Title: Ormdl3 ORM1-like protein 3, Rattus norvegicus [Q6QI25]

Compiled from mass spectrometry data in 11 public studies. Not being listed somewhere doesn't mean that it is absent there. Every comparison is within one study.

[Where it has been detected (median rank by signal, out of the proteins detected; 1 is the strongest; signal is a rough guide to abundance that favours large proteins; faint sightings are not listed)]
  Sertoli cells | #1800 of 4400 (1 study)
  atrial cardiomyocytes | #2100 of 4400 (1 study)
  spinal cord | #2200 of 3900 (2 studies, 2000 to 2300)
  cultured neuronal cells | #3100 of 6300 (1 study)
  heart | #3000 of 4600 (1 study)
  trigeminal ganglion | #3300 of 4800 (1 study)
  hippocampus | #5000 of 8900 (2 studies, 3300 to 6800)

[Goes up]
  angiotumoroid (tumor cells plus microvascular fragments) vs microvascular fragment spheroid — angiotumoroids of primary rat breast tumor cells co-cultured with adipose-derived microvascular fragments in low-attachment culture vs spheroids of rat adipose-derived microvascular fragments grown in low-attachment culture — 1.7× (n=4)
  infraorbital nerve chronic constriction injury (day 7) vs sham — trigeminal ganglia of adult male Sprague-Dawley rats — 2.2× (n=3)

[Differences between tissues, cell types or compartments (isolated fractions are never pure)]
  membrane fraction vs total lysate — Rattus norvegicus INS-1E cells — 3.1× higher (n=3)